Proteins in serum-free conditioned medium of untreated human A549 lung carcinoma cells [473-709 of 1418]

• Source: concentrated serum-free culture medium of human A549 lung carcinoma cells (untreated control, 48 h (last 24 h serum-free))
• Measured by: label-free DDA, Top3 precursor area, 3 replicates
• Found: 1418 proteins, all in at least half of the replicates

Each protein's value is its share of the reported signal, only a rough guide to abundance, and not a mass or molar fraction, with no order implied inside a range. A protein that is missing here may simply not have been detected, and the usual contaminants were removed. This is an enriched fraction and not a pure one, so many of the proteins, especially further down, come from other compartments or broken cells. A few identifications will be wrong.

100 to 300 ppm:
4-trimethylaminobutyraldehyde dehydrogenase (ALDH9A1): usual location: cytoplasm and cytosol; Amphoterin-induced protein 2 (AMIGO2): usual location: cell membrane and nucleus; Anthrax toxin receptor 1 (ANTXR1): usual location: cell membrane and cell projection; Actin-related protein 2/3 complex subunit 2 (ARPC2): usual location: cytoplasm and cytoskeleton; Acid ceramidase (ASAH1): usual location: lysosome and secreted; Sodium/potassium-transporting ATPase subunit alpha-1 (ATP1A1): usual location: cell membrane and basolateral cell membrane; Beta-1,4-galactosyltransferase 4 (B4GALT4): usual location: Golgi and secreted; Carbonic anhydrase 12 (CA12): usual location: membrane and cell membrane; Macrophage-capping protein (CAPG): usual location: nucleus and cytoplasm.
Calpain-2 catalytic subunit (CAPN2): usual location: cytoplasm and cell membrane; F-actin-capping protein subunit alpha-1 (CAPZA1): usual location: cytoplasm and cytoskeleton; F-actin-capping protein subunit beta (CAPZB): usual location: cytoplasm and cytoskeleton; Chitinase domain-containing protein 1 (CHID1): usual location: secreted and lysosome; Calponin-2 (CNN2); Collagen alpha-1(XII) chain (COL12A1): usual location: secreted and extracellular space; Coatomer subunit gamma-1 (COPG1): usual location: cytoplasm and Golgi; Coactosin-like protein (COTL1): usual location: cytoplasm and cytoskeleton; Cleavage and polyadenylation specificity factor subunit 6 (CPSF6): usual location: nucleus and nucleoplasm.
Exportin-2 (CSE1L): usual location: cytoplasm and nucleus; Macrophage colony-stimulating factor 1 (CSF1): usual location: cell membrane and secreted; Pro-cathepsin H (CTSH): usual location: lysosome; Cathepsin S (CTSS): usual location: lysosome and secreted; Discoidin, CUB and LCCL domain-containing protein 2 (DCBLD2): usual location: membrane; EGF-containing fibulin-like extracellular matrix protein 1 (EFEMP1): usual location: secreted and extracellular space; Eukaryotic translation initiation factor 6 (EIF6): usual location: cytoplasm and nucleus; Protein enabled homolog (ENAH): usual location: cytoplasm and cytoskeleton; Ephrin type-A receptor 2 (EPHA2): usual location: cell membrane and cell projection.
Ephrin type-B receptor 2 (EPHB2): usual location: cell membrane and cell projection; Eukaryotic peptide chain release factor subunit 1 (ETF1): usual location: cytoplasm; Fumarylacetoacetase (FAH); Peptidyl-prolyl cis-trans isomerase FKBP3 (FKBP3): usual location: nucleus; Extracellular matrix organizing protein FRAS1 (FRAS1): usual location: cell membrane; Follistatin-related protein 3 (FSTL3): usual location: secreted and nucleus; Ras GTPase-activating protein-binding protein 1 (G3BP1): usual location: cytoplasm and cytosol; Glutamate--cysteine ligase catalytic subunit (GCLC); Rab GDP dissociation inhibitor alpha (GDI1): usual location: cytoplasm and Golgi.
Alpha-galactosidase A (GLA): usual location: lysosome; Eukaryotic peptide chain release factor GTP-binding subunit ERF3A (GSPT1); Glutathione synthetase (GSS); Histone H2A.V (H2AZ2): usual location: nucleus and chromosome; Hexokinase-1 (HK1): usual location: mitochondrion and cytoplasm; High mobility group protein B1 (HMGB1): usual location: nucleus and chromosome; High mobility group protein B2 (HMGB2): usual location: nucleus and chromosome; Heterogeneous nuclear ribonucleoprotein A/B (HNRNPAB): usual location: nucleus and cytoplasm; Heterogeneous nuclear ribonucleoproteins C1/C2 (HNRNPC): usual location: nucleus.
Heterogeneous nuclear ribonucleoprotein U (HNRNPU): usual location: nucleus and chromosome; Hypoxia up-regulated protein 1 (HYOU1): usual location: endoplasmic reticulum; Isoleucine--tRNA ligase, cytoplasmic (IARS1): usual location: cytoplasm and cytosol; Insulin-like growth factor-binding protein-like 1 (IGFBPL1): usual location: secreted; Integrin alpha-6 (ITGA6): usual location: cell membrane; Integrin alpha-V (ITGAV): usual location: cell membrane and cell junction; Integrin beta-4 (ITGB4): usual location: cell membrane and cell junction; Jupiter microtubule associated homolog 1 (JPT1): usual location: nucleus and cytoplasm; Laminin subunit beta-2 (LAMB2): usual location: secreted and extracellular space.
Lysosome-associated membrane glycoprotein 2 (LAMP2): usual location: lysosome and endosome membrane; Protein lin-7 homolog C (LIN7C): usual location: cell membrane and basolateral cell membrane; Latent-transforming growth factor beta-binding protein 1 (LTBP1): usual location: secreted and extracellular space; Putative RNA-binding protein Luc7-like 2 (LUC7L2): usual location: nucleus and nucleoplasm; Myristoylated alanine-rich C-kinase substrate (MARCKS): usual location: cell membrane and cytoplasm; S-adenosylmethionine synthase isoform type-2 (MAT2A); DNA replication licensing factor MCM6 (MCM6): usual location: nucleus and chromosome; N-acetylneuraminate-9-phosphate synthase (NANS); Asparagine--tRNA ligase, cytoplasmic (NARS1): usual location: cytoplasm.
Na(+)/H(+) exchange regulatory cofactor NHE-RF1 (NHERF1): usual location: cytoplasm and apical cell membrane; Nidogen-1 (NID1): usual location: secreted and extracellular space; NSFL1 cofactor p47 (NSFL1C): usual location: nucleus and Golgi; Obg-like ATPase 1 (OLA1): usual location: cytoplasm and nucleus; Oncostatin-M-specific receptor subunit beta (OSMR): usual location: membrane; Prolyl 3-hydroxylase 1 (P3H1): usual location: endoplasmic reticulum and secreted; Bifunctional phosphoribosylaminoimidazole carboxylase/phosphoribosylaminoimidazole succinocarboxamide synthetase (PAICS); Palladin (PALLD): usual location: cytoplasm and cytoskeleton; Parkinson disease protein 7 (PARK7): usual location: cell membrane and cytoplasm.
Poly(rC)-binding protein 2 (PCBP2): usual location: nucleus and cytoplasm; Protocadherin-9 (PCDH9): usual location: cell membrane; D-3-phosphoglycerate dehydrogenase (PHGDH); Vitamin K-dependent protein S (PROS1): usual location: secreted; Proteasome subunit beta type-3 (PSMB3): usual location: cytoplasm and nucleus; 26S proteasome regulatory subunit 6B (PSMC4): usual location: cytoplasm and nucleus; 26S proteasome regulatory subunit 10B (PSMC6): usual location: cytoplasm and nucleus; Receptor-type tyrosine-protein phosphatase S (PTPRS): usual location: cell membrane and cell projection; Glutaminyl-peptide cyclotransferase (QPCT): usual location: secreted.
Ras-related C3 botulinum toxin substrate 1 (RAC1): usual location: cell membrane and melanosome; Histone-binding protein RBBP4 (RBBP4): usual location: nucleus and chromosome; RNA-binding protein 3 (RBM3): usual location: nucleus and cytoplasm; Radixin (RDX): usual location: cell membrane and cytoplasm; ATP-dependent DNA helicase Q1 (RECQL): usual location: nucleus; Transforming protein RhoA (RHOA): usual location: cell membrane and cytoplasm; Large ribosomal subunit protein eL13 (RPL13): usual location: cytoplasm; Large ribosomal subunit protein eL19 (RPL19): usual location: cytoplasm; Large ribosomal subunit protein eL6 (RPL6): usual location: cytoplasm and cytosol.
Large ribosomal subunit protein uL10 (RPLP0): usual location: nucleus and cytoplasm; Small ribosomal subunit protein uS5 (RPS2): usual location: cytoplasm and nucleus; Small ribosomal subunit protein uS10 (RPS20): usual location: cytoplasm; Small ribosomal subunit protein eS4, X isoform (RPS4X): usual location: cytoplasm and nucleus; Protein S100-A11 (S100A11): usual location: cytoplasm and nucleus; Protein SET (SET): usual location: cytoplasm and cytosol; Serine/arginine-rich splicing factor 6 (SRSF6): usual location: nucleus; Serine/arginine-rich splicing factor 7 (SRSF7): usual location: nucleus and cytoplasm; Transgelin-2 (TAGLN2).
Protein-glutamine gamma-glutamyltransferase 2 (TGM2): usual location: cytoplasm and cytosol; Tight junction protein 1 (TJP1): usual location: cell membrane and cell junction; Tropomyosin alpha-1 chain (TPM1): usual location: cytoplasm and cytoskeleton; Transcription intermediary factor 1-beta (TRIM28): usual location: nucleus; Tubulin beta-3 chain (TUBB3): usual location: cytoplasm and cytoskeleton; Thioredoxin domain-containing protein 5 (TXNDC5): usual location: endoplasmic reticulum; Vasodilator-stimulated phosphoprotein (VASP): usual location: cytoplasm and cytoskeleton; Vacuolar protein sorting-associated protein 26A (VPS26A): usual location: cytoplasm and endosome membrane; Tyrosine--tRNA ligase, cytoplasmic (YARS1): usual location: cytoplasm and nucleus.
Y-box-binding protein 3 (YBX3): usual location: cytoplasm and nucleus.

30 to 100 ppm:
3-ketoacyl-CoA thiolase, mitochondrial (ACAA2): usual location: mitochondrion; Cytoplasmic aconitate hydratase (ACO1): usual location: cytoplasm and cytosol; Actin-related protein 2 (ACTR2): usual location: cytoplasm and cytoskeleton; Disintegrin and metalloproteinase domain-containing protein 17 (ADAM17): usual location: cell membrane; Alcohol dehydrogenase class-3 (ADH5): usual location: cytoplasm; Adenylosuccinate synthetase isozyme 2 (ADSS2): usual location: cytoplasm and mitochondrion; Aminoacyl tRNA synthase complex-interacting multifunctional protein 1 (AIMP1): usual location: nucleus and cytoplasm; A-kinase anchor protein 12 (AKAP12): usual location: cytoplasm and cell cortex; Annexin A1 (ANXA1): usual location: nucleus and cytoplasm; Actin-related protein 2/3 complex subunit 4 (ARPC4): usual location: cytoplasm and cytoskeleton; Aspartyl/asparaginyl beta-hydroxylase (ASPH): usual location: endoplasmic reticulum and sarcoplasmic reticulum membrane; V-type proton ATPase catalytic subunit A (ATP6V1A): usual location: cytoplasm and cytosol; V-type proton ATPase subunit B, brain isoform (ATP6V1B2): usual location: apical cell membrane and melanosome; Flavin reductase (NADPH) (BLVRB): usual location: cytoplasm; Calumenin (CALU): usual location: endoplasmic reticulum and Golgi; Caprin-1 (CAPRIN1): usual location: cytoplasm and cytoplasmic ribonucleoprotein granule; Cysteine--tRNA ligase, cytoplasmic (CARS1): usual location: cytoplasm; Chromobox protein homolog 3 (CBX3): usual location: nucleus; CCN family member 2 (CCN2): usual location: secreted and extracellular space; CD59 glycoprotein (CD59): usual location: cell membrane and secreted; Cell division control protein 42 homolog (CDC42): usual location: cell membrane and cytoplasm; Cadherin-2 (CDH2): usual location: cell membrane and sarcolemma; Cadherin-4 (CDH4): usual location: cell membrane; Cyclin-dependent kinase 1 (CDK1): usual location: nucleus and cytoplasm; Centromere-associated protein E (CENPE): usual location: chromosome and centromere; Cysteine and histidine-rich domain-containing protein 1 (CHORDC1); CAP-Gly domain-containing linker protein 1 (CLIP1): usual location: cytoplasm and cytoskeleton; Clathrin light chain A (CLTA): usual location: cytoplasmic vesicle membrane and membrane; Coronin-1B (CORO1B): usual location: cytoplasm and cytoskeleton.
CTP synthase 1 (CTPS1): usual location: cytoplasm and cytosol; Dipeptidyl peptidase 1 (CTSC): usual location: lysosome; Dynactin subunit 1 (DCTN1): usual location: cytoplasm and cytoskeleton; ATP-dependent RNA helicase DDX1 (DDX1): usual location: nucleus and cytoplasm; Probable ATP-dependent RNA helicase DDX17 (DDX17): usual location: nucleus and nucleolus; ATP-dependent RNA helicase DDX3X (DDX3X): usual location: cell membrane and nucleus; Dipeptidyl peptidase 2 (DPP7): usual location: lysosome and cytoplasmic vesicle; Deoxyuridine 5'-triphosphate nucleotidohydrolase, mitochondrial (DUT): usual location: nucleus and mitochondrion; 116 kDa U5 small nuclear ribonucleoprotein component (EFTUD2): usual location: nucleus; Epidermal growth factor receptor (EGFR): usual location: cell membrane and endoplasmic reticulum; Eukaryotic translation initiation factor 2 subunit 2 (EIF2S2): usual location: cytoplasm and cytosol; Eukaryotic translation initiation factor 3 subunit A (EIF3A): usual location: cytoplasm; Echinoderm microtubule-associated protein-like 2 (EML2): usual location: cytoplasm and cytoskeleton; Exostosin-2 (EXT2): usual location: Golgi and endoplasmic reticulum; Fatty acid-binding protein 5 (FABP5): usual location: cytoplasm and nucleus; Phenylalanine--tRNA ligase beta subunit (FARSB): usual location: cytoplasm; Ras GTPase-activating protein-binding protein 2 (G3BP2): usual location: cytoplasm and stress granule; Glycine--tRNA ligase (GARS1): usual location: cytoplasm and cell projection; 1,4-alpha-glucan-branching enzyme (GBE1); Glutaredoxin-3 (GLRX3): usual location: cytoplasm and cytosol; GMP synthase [glutamine-hydrolyzing] (GMPS): usual location: cytoplasm and cytosol; Guanine nucleotide-binding protein G(s) subunit alpha isoforms XLas (GNAS): usual location: cell membrane and apical cell membrane; Guanine nucleotide-binding protein G(I)/G(S)/G(T) subunit beta-2 (GNB2): usual location: cytoplasm and perinuclear region; Hydroxyacylglutathione hydrolase, mitochondrial (HAGH): usual location: mitochondrion and cytoplasm; Histidine--tRNA ligase, cytoplasmic (HARS1): usual location: cytoplasm; Vigilin (HDLBP): usual location: cytoplasm and nucleus; Hydroxymethylglutaryl-CoA synthase, cytoplasmic (HMGCS1): usual location: cytoplasm; Heterogeneous nuclear ribonucleoprotein F (HNRNPF): usual location: nucleus and nucleoplasm; Heterogeneous nuclear ribonucleoprotein U-like protein 1 (HNRNPUL1): usual location: nucleus.
Heat shock 70 kDa protein 13 (HSPA13): usual location: microsome and endoplasmic reticulum; Heat shock-related 70 kDa protein 2 (HSPA2): usual location: cytoplasm and cytoskeleton; Inosine-5'-monophosphate dehydrogenase 2 (IMPDH2): usual location: cytoplasm and nucleus; Integrin alpha-2 (ITGA2): usual location: membrane; Inter-alpha-trypsin inhibitor heavy chain H5 (ITIH5): usual location: secreted; KH domain-containing, RNA-binding, signal transduction-associated protein 1 (KHDRBS1): usual location: nucleus and cytoplasm; Alpha-mannosidase 2 (MAN2A1): usual location: Golgi; Ensconsin (MAP7): usual location: cytoplasm and perinuclear region; Methionine aminopeptidase 2 (METAP2): usual location: cytoplasm; C-type mannose receptor 2 (MRC2): usual location: membrane; Major vault protein (MVP): usual location: cytoplasm and nucleus; Myoferlin (MYOF): usual location: cell membrane and nucleus; N-acetyl-D-glucosamine kinase (NAGK); Alpha-N-acetylglucosaminidase (NAGLU): usual location: lysosome; Protein Niban 2 (NIBAN2): usual location: cytoplasm and cytosol; Nicotinamide N-methyltransferase (NNMT): usual location: cytoplasm; Probable aminopeptidase NPEPL1 (NPEPL1); Neuronal pentraxin receptor (NPTXR): usual location: membrane; Poly [ADP-ribose] polymerase 1 (PARP1): usual location: chromosome and nucleus; Podocalyxin (PODXL): usual location: apical cell membrane and cell projection; Inorganic pyrophosphatase (PPA1): usual location: cytoplasm; Protein phosphatase 1G (PPM1G): usual location: cytoplasm and membrane; Serine/threonine-protein phosphatase 2A 65 kDa regulatory subunit A alpha isoform (PPP2R1A): usual location: cytoplasm and nucleus; Peroxiredoxin-6 (PRDX6): usual location: cytoplasm and lysosome; Glucosidase 2 subunit beta (PRKCSH): usual location: endoplasmic reticulum; Protein arginine N-methyltransferase 5 (PRMT5): usual location: cytoplasm and nucleus; Pre-mRNA-processing-splicing factor 8 (PRPF8): usual location: nucleus; 26S proteasome non-ATPase regulatory subunit 14 (PSMD14); 26S proteasome non-ATPase regulatory subunit 7 (PSMD7).
Receptor-type tyrosine-protein phosphatase mu (PTPRM): usual location: cell membrane; Sulfhydryl oxidase 2 (QSOX2): usual location: membrane and secreted; Ras-related protein Rap-2b (RAP2B): usual location: recycling endosome membrane; Retinoic acid receptor responder protein 1 (RARRES1): usual location: membrane and secreted; Rho-associated protein kinase 2 (ROCK2): usual location: cytoplasm and cell membrane; Large ribosomal subunit protein eL15 (RPL15): usual location: cytoplasm; Large ribosomal subunit protein eL29 (RPL29): usual location: cytoplasm; Large ribosomal subunit protein eL34 (RPL34): usual location: cytoplasm and cytosol; Large ribosomal subunit protein uL2 (RPL8): usual location: cytoplasm; Small ribosomal subunit protein uS8 (RPS15A): usual location: cytoplasm and nucleus; Small ribosomal subunit protein uS13 (RPS18): usual location: cytoplasm; Small ribosomal subunit protein uS4 (RPS9): usual location: cytoplasm and nucleus; Ribonucleoside-diphosphate reductase large subunit (RRM1): usual location: cytoplasm; Secernin-1 (SCRN1): usual location: cytoplasm; Protein transport protein Sec24C (SEC24C): usual location: cytoplasmic vesicle and copii-coated vesicle membrane; Protein transport protein Sec31A (SEC31A): usual location: cytoplasm and cytoplasmic vesicle; Semaphorin-3A (SEMA3A): usual location: secreted; Septin-8 (SEPTIN8): usual location: cytoplasm and cytoskeleton; Sialate O-acetylesterase (SIAE): usual location: lysosome and cytoplasm; U5 small nuclear ribonucleoprotein 200 kDa helicase (SNRNP200): usual location: nucleus; U1 small nuclear ribonucleoprotein A (SNRPA): usual location: nucleus; Sorting nexin-6 (SNX6): usual location: early endosome and early endosome membrane; Sorbitol dehydrogenase (SORD): usual location: mitochondrion and cell projection; Proto-oncogene tyrosine-protein kinase Src (SRC): usual location: cell membrane and mitochondrion; Serrate RNA effector molecule homolog (SRRT): usual location: nucleus and nucleoplasm; Serine/arginine-rich splicing factor 3 (SRSF3): usual location: nucleus and cytoplasm; FACT complex subunit SSRP1 (SSRP1): usual location: nucleus and nucleolus; Small ubiquitin-related modifier 3 (SUMO3): usual location: cytoplasm and nucleus; FACT complex subunit SPT16 (SUPT16H): usual location: nucleus and chromosome.
Heterogeneous nuclear ribonucleoprotein Q (SYNCRIP): usual location: cytoplasm and microsome; Tubulin-folding cofactor B (TBCB): usual location: cytoplasm and cytoskeleton; 182 kDa tankyrase-1-binding protein (TNKS1BP1): usual location: nucleus and cytoplasm; Alpha-taxilin (TXLNA); Thioredoxin domain-containing protein 17 (TXNDC17): usual location: cytoplasm; Ubiquitin-conjugating enzyme E2 N (UBE2N): usual location: nucleus and cytoplasm; Ubiquitin-conjugating enzyme E2 variant 1 (UBE2V1): usual location: nucleus; Ubiquitin carboxyl-terminal hydrolase 7 (USP7): usual location: nucleus and cytoplasm; Vacuolar protein sorting-associated protein 35 (VPS35): usual location: cytoplasm and membrane; Methylosome protein WDR77 (WDR77): usual location: nucleus and cytoplasm; Exportin-1 (XPO1): usual location: cytoplasm and nucleus; Zyxin (ZYX): usual location: cytoplasm and cytoskeleton.